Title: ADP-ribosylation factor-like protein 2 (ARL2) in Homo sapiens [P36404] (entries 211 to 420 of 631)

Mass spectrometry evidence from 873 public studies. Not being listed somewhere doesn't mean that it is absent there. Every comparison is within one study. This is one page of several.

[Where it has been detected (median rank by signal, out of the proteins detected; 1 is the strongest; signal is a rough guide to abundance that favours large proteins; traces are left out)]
• frontal cortex  rank 1800 of 3900 (4 studies, 1200 to 1900)
• macrophages  rank 1800 of 3900 (1 study)
• AML blasts  rank 2200 of 5800 (2 studies, 1100 to 3400)
• differentiated neural progenitor cells  rank 2300 of 5900 (1 study)
• cholangiocytes  rank 2600 of 7500 (1 study)
• stem cell-derived cerebral organoids  rank 2200 of 5600 (1 study)
• aortic endothelial cells  rank 2300 of 6100 (2 studies, 2200 to 2500)
• Ewing sarcoma xenograft tumors (Homo sapiens with Mus musculus)  rank 2200 of 5600 (1 study)
• K562 cells  rank 2400 of 6500 (18 studies, middle half 1700 to 2900)
• occipital cortex  rank 1800 of 3800 (1 study)
• liver sinusoidal endothelial cells  rank 2500 of 6800 (1 study)
• articular chondrocytes  rank 2600 of 7200 (1 study)
• cortical organoids  rank 2100 of 4900 (3 studies, 2100 to 2300)
• blood  rank 1800 of 3400 (1 study)
• 1321N1 cells  rank 3100 of 11000 (1 study)
• dermal microvascular endothelial cells  rank 2500 of 6700 (2 studies, 2400 to 2600)
• leukemic stem/progenitor cells  rank 2700 of 7800 (1 study)
• MDA-MB-415 cells  rank 1900 of 4000 (1 study)
• BJ-5ta cells  rank 2500 of 6400 (1 study)
• cardiac organoids  rank 2200 of 5200 (2 studies, 2000 to 2400)
• aortic smooth muscle cells  rank 2200 of 5300 (1 study)
• RPE1 cells  rank 2100 of 4600 (3 studies, 1800 to 3100)
• NCI-H2030 cells  rank 2300 of 5600 (2 studies, 1600 to 3100)
• kidney tubules  rank 2200 of 5000 (1 study)
• adipocytes  rank 1900 of 3700 (2 studies, 1800 to 2000)
• VCaP cells  rank 2400 of 6300 (2 studies, 2200 to 2700)
• skin fibroblasts  rank 2100 of 4500 (6 studies, 1800 to 2500)
• RD cells  rank 2700 of 7700 (2 studies, 2200 to 3200)
• MKL-1 cells (Homo sapiens with Merkel cell polyomavirus)  rank 1900 of 3900 (1 study)
• olfactory bulb  rank 1700 of 3000 (2 studies, 1600 to 1800)
• anterior lens capsule  rank 2300 of 5500 (1 study)
• U2OS cells  rank 2500 of 6500 (14 studies, middle half 1900 to 2900)
• luminal progenitor cells  rank 2400 of 5800 (1 study)
• HMEC-1 cells  rank 1800 of 3300 (1 study)
• iPSC-derived cardiac cells  rank 2600 of 6800 (1 study)
• hESC-derived organoids  rank 2700 of 7200 (1 study)
• A673 cells  rank 2400 of 5900 (2 studies, 2300 to 2500)
• OMM2.5 cells  rank 1800 of 3400 (1 study)
• iPSC-derived neuronal cells  rank 2800 of 7600 (1 study)
• hTERT RPE-1 cells  rank 2800 of 7800 (2 studies, 2500 to 3000)
• breast cell lines  rank 1500 of 2300 (1 study)
• medulloblastoma tumor  rank 2900 of 8300 (1 study)
• LNCaP AI cells  rank 2600 of 6700 (1 study)
• PC-3 and PC-3M cells  rank 1600 of 2600 (1 study)
• breast tumor  rank 2000 of 4100 (5 studies, 1700 to 2300)
• A549-ACE2 cells (Homo sapiens with Severe acute respiratory syndrome-related coronavirus)  rank 2200 of 4800 (1 study)
• LS180 cells  rank 3300 of 11000 (1 study)
• mesangial cells  rank 2600 of 6800 (1 study)
• glioblastoma tumor  rank 1800 of 3100 (1 study)
• Hep3B2.1-7 cells  rank 2600 of 6600 (1 study)
• olfactory neuroepithelial cells  rank 1700 of 2900 (1 study)
• exocrine pancreas  rank 2400 of 5800 (2 studies, 2400 to 2500)
• iPSC-derived podocytes  rank 1900 of 3400 (1 study)
• hepatic progenitor cells  rank 1900 of 3400 (1 study)
• embryonic stem cells  rank 2700 of 7200 (5 studies, 1100 to 4100)
• pleura  rank 2400 of 5500 (1 study)
• Ewing sarcoma cells  rank 2800 of 7300 (1 study)
• transplanted colon organoids  rank 2200 of 4700 (1 study)
• A549 cells (Homo sapiens with Human adenovirus C serotype 5)  rank 2500 of 5600 (1 study)
• valve interstitial cells  rank 2900 of 7600 (1 study)
• lung  rank 2500 of 5800 (5 studies, 1600 to 4800)
• testis  rank 2500 of 5700 (1 study)
• SCaBER cells  rank 2400 of 5400 (1 study)
• N/TERT keratinocytes  rank 2300 of 4700 (1 study)
• trigeminal ganglion  rank 1600 of 2300 (1 study)
• DKFZ-BT66 cells  rank 2500 of 5700 (1 study)
• HT-1080 cells  rank 2700 of 6600 (4 studies, 1700 to 2800)
• 293T cells (Homo sapiens with Severe acute respiratory syndrome coronavirus 2)  rank 2900 of 7600 (1 study)
• cardiac fibroblasts  rank 2100 of 3900 (1 study)
• SNU-C5 cells (Homo sapiens with Escherichia coli)  rank 3200 of 9100 (1 study)
• dermal lymphatic endothelial cells  rank 2300 of 4600 (1 study)
• A1847 cells  rank 2200 of 4400 (1 study)
• endothelial cells  rank 2200 of 4300 (1 study)
• ARPE-19 cells  rank 2700 of 6600 (2 studies, 1800 to 3700)
• Hs 578T cells  rank 2500 of 5600 (2 studies, 1800 to 3300)
• ovarian tumor  rank 2900 of 7300 (3 studies, 2300 to 4000)
• iPSC-derived endothelial cells  rank 2800 of 6700 (1 study)
• 293T cells  rank 3000 of 7600 (1 study)
• iPSC-derived macrophages  rank 2500 of 5300 (3 studies, 2400 to 3300)
• colorectal adenoma  rank 2500 of 5200 (2 studies)
• SK-HEP-1 cells  rank 2100 of 3600 (1 study)
• perirhinal cortex  rank 2400 of 4900 (1 study)
• left ventricle  rank 2400 of 5000 (5 studies, 1900 to 3200)
• Kasumi-1 cells  rank 2400 of 5000 (2 studies, 1100 to 3800)
• HFFF-TERT fibroblasts (Homo sapiens with Vaccinia virus)  rank 2900 of 6900 (2 studies, 1100 to 4600)
• LN-229 cells  rank 1800 of 2900 (1 study)
• hematopoietic stem cells  rank 2000 of 3500 (1 study)
• pheochromocytoma cells  rank 2100 of 3600 (1 study)
• peripheral blood AML blasts  rank 2600 of 5500 (1 study)
• mammary epithelial and breast cancer cell lines  rank 2300 of 4300 (1 study)
• pancreatic duct-like organoids  rank 2400 of 5000 (2 studies, 2400 to 2500)
• myocardium  rank 1800 of 2800 (1 study)
• H4 cells  rank 2500 of 5100 (1 study)
• HFFF-TERT fibroblasts  rank 2900 of 6900 (2 studies, 1000 to 4800)
• pancreatic stellate cells  rank 2300 of 4200 (1 study)
• HCT116 cells  rank 2700 of 6000 (21 studies, middle half 1800 to 3200)
• Merkel cell carcinoma xenograft tumor (Homo sapiens with Mus musculus)  rank 3600 of 11000 (1 study)
• PNT1A cells  rank 2600 of 5300 (1 study)
• fibroblasts  rank 2900 of 6800 (5 studies, 1800 to 4100)
• osteosarcoma cells  rank 3000 of 7100 (1 study)
• CD8+ T cells  rank 1900 of 2900 (1 study)
• medulla oblongata  rank 1900 of 2900 (1 study)
• SNU-C5 cells  rank 3200 of 8000 (1 study)
• pancreatic islets  rank 2700 of 5800 (2 studies, 2400 to 3000)
• iPSC-derived neural cells  rank 3200 of 8300 (1 study)
• astrocytes  rank 2200 of 4000 (3 studies, 1600 to 3500)
• tumor pericytes  rank 2700 of 5600 (1 study)
• pericytes  rank 2900 of 6500 (1 study)
• granulosa cells  rank 2700 of 5700 (1 study)
• proximal tubular epithelial cells  rank 2800 of 6400 (1 study)
• AML cells  rank 2800 of 6000 (3 studies, 1700 to 3100)
• podocytes  rank 1900 of 2900 (1 study)
• LP-1 cells  rank 3200 of 8100 (1 study)
• neural stem cell spheroids  rank 1800 of 2600 (1 study)
• HepAD38 cells  rank 2400 of 4400 (1 study)
• Caco-2 cells  rank 2700 of 5700 (4 studies, 2000 to 3600)
• DAOY cells  rank 2800 of 5900 (2 studies, 2500 to 3100)
• KM12 cells  rank 3000 of 6700 (1 study)
• lung tumor  rank 2900 of 6600 (3 studies, 2300 to 3100)
• HaCaT cells  rank 3300 of 8400 (3 studies, 1700 to 4000)
• HFFF-TERT fibroblasts (Homo sapiens with Human betaherpesvirus 5)  rank 3200 of 7800 (1 study)
• thoracic aorta  rank 3000 of 6800 (1 study)
• JeKo-1 cells  rank 2700 of 5500 (1 study)
• HCT-15 cells  rank 2800 of 5900 (2 studies, 2100 to 3500)
• neuroblastoma cells  rank 2300 of 3800 (1 study)
• vertebra  rank 2800 of 5700 (1 study)
• KYSE-270 cells  rank 3300 of 8300 (1 study)
• Ramos cells  rank 3000 of 6600 (3 studies, 1700 to 4500)
• dental pulp stem cells  rank 2400 of 4400 (1 study)
• SKOV3-IP1 cells  rank 2900 of 6300 (1 study)
• Mast97 cells  rank 3400 of 8700 (1 study)
• cultured cancer cells  rank 3400 of 8300 (1 study)
• Calu-3 cells (Homo sapiens with Severe acute respiratory syndrome coronavirus 2)  rank 3200 of 7400 (3 studies, 2800 to 3700)
• liver metastasis  rank 3100 of 7000 (1 study)
• MUTZ-3 cells  rank 2400 of 4200 (1 study)
• diffuse intrinsic pontine glioma cells  rank 2300 of 3800 (1 study)
• SQ20B cells  rank 2100 of 3200 (1 study)
• RH36 cells  rank 2400 of 4300 (1 study)
• frontal lobe  rank 2000 of 2900 (1 study)
• 2102Ep cells  rank 2100 of 3200 (1 study)
• cytotrophoblast progenitor cells  rank 2000 of 2900 (1 study)
• Calu-3 cells  rank 3200 of 7400 (2 studies, 2700 to 3800)
• prostate tumor orthograft (Homo sapiens with Mus musculus)  rank 2100 of 3100 (1 study)
• cerebellum  rank 2300 of 3800 (3 studies, 2200 to 2400)
• CD4+CCR6+ T cells  rank 2700 of 5000 (1 study)
• COR-L24 cells  rank 3500 of 8500 (1 study)
• keratinocytes  rank 2400 of 3900 (4 studies, 2000 to 2600)
• monocyte-derived macrophages  rank 2900 of 5900 (3 studies, 2000 to 3700)
• DKFZ-BT40 cells  rank 2800 of 5600 (1 study)
• hepatocyte-like cells  rank 2200 of 3300 (1 study)
• OMM2.3 cells  rank 2200 of 3300 (1 study)
• HBEC3-KT cells  rank 2600 of 4600 (1 study)
• H9 embryonic stem cells  rank 2600 of 4600 (1 study)
• bone marrow plasma cells  rank 2900 of 5900 (1 study)
• cervical squamous cell carcinoma cells  rank 3000 of 6300 (1 study)
• SK-N-BE(2) cells (Homo sapiens with Human alphaherpesvirus 3)  rank 2800 of 5600 (1 study)
• TIG-3 cells  rank 3100 of 6700 (1 study)
• chronic lymphocytic leukemia cells  rank 2400 of 4000 (2 studies, 2400 to 2500)
• MAST109 cells  rank 3600 of 8700 (1 study)
• Ishikawa cells  rank 3200 of 6800 (1 study)
• prostate cancer organoids  rank 3200 of 7100 (1 study)
• interventricular septum  rank 2800 of 5400 (1 study)
• heart left ventricle  rank 2800 of 5500 (3 studies, 1600 to 2900)
• hippocampal graft (Homo sapiens with Mus musculus)  rank 3400 of 7600 (1 study)
• fibroblasts (Homo sapiens with Murine respirovirus)  rank 3300 of 7300 (1 study)
• femoral artery  rank 2300 of 3600 (1 study)
• aortic valve  rank 2400 of 3800 (1 study)
• OPM-2 cells  rank 3500 of 8100 (1 study)
• A549-ACE2 cells  rank 2800 of 5100 (3 studies, 2000 to 3800)
• vertebra bone marrow  rank 2900 of 5400 (1 study)
• SW1990 cells  rank 3300 of 7000 (1 study)
• WaGa cells (Homo sapiens with Merkel cell polyomavirus)  rank 2500 of 4200 (1 study)
• KCNR cells  rank 3700 of 8700 (1 study)
• skeletal muscle  rank 2700 of 4700 (3 studies, 1600 to 2900)
• UPMD2 cells  rank 2200 of 3200 (1 study)
• skull  rank 2800 of 5100 (1 study)
• EBC-1 cells  rank 3300 of 7100 (1 study)
• colorectal tumor  rank 3600 of 8000 (2 studies, 3500 to 3600)
• paraganglioma  rank 2300 of 3500 (1 study)
• CD4+ T cells  rank 3500 of 7700 (2 studies, 3100 to 3900)
• foreskin fibroblasts  rank 2900 of 5100 (2 studies, 2000 to 3700)
• stem cell-derived cardiomyocyte aggregates  rank 2500 of 4000 (1 study)
• giant cell tumor of bone cells  rank 3400 of 7000 (1 study)
• 1BR3-hTERT cells  rank 3400 of 7400 (1 study)
• A549-hACE2 cells  rank 3300 of 6700 (1 study)
• high-grade glioma  rank 2400 of 3500 (2 studies, 1600 to 3100)
• A549 cells (Homo sapiens with Severe acute respiratory syndrome coronavirus 2)  rank 2600 of 4100 (4 studies, 1400 to 4100)
• OE33 cells  rank 3000 of 5500 (1 study)
• RPTEC/TERT1 cells  rank 2500 of 4000 (1 study)
• Huh7 cells  rank 3500 of 7400 (9 studies, middle half 2400 to 4600)
• enteroids  rank 3200 of 6300 (1 study)
• A549-hACE2 cells (Homo sapiens with Severe acute respiratory syndrome coronavirus 2)  rank 3300 of 6700 (1 study)
• premotor cortex  rank 2500 of 3700 (1 study)
• MRC-5 cells  rank 2400 of 3500 (1 study)
• LS1034 cells  rank 3600 of 7900 (1 study)
• entorhinal cortex  rank 2800 of 4800 (1 study)
• pericytes (Homo sapiens with Human immunodeficiency virus 1 with Severe acute respiratory syndrome coronavirus 2)  rank 3300 of 6500 (1 study)
• RKO cells  rank 3400 of 7100 (4 studies, 3000 to 4900)
• VL-17A cells  rank 3200 of 6100 (1 study)
• HUVEC-CS cells  rank 3100 of 5900 (1 study)
• pancreas  rank 3200 of 6300 (2 studies, 3100 to 3400)
• breast  rank 3300 of 6600 (2 studies, 3100 to 3500)
• A549-ACE2 cells (Homo sapiens with Severe acute respiratory syndrome coronavirus 2)  rank 2900 of 5200 (3 studies, 2100 to 3800)
• hippocampus  rank 2800 of 4700 (2 studies)
• PEO1 cells  rank 3300 of 6300 (1 study)
• hepatic stellate cells  rank 3300 of 6400 (1 study)
• bone marrow mesenchymal stem cells  rank 3500 of 7100 (1 study)
• HMC3 cells  rank 3700 of 8100 (2 studies, 2500 to 5000)
• naive pluripotent stem cells  rank 2700 of 4300 (1 study)
• pelvis  rank 3100 of 5400 (1 study)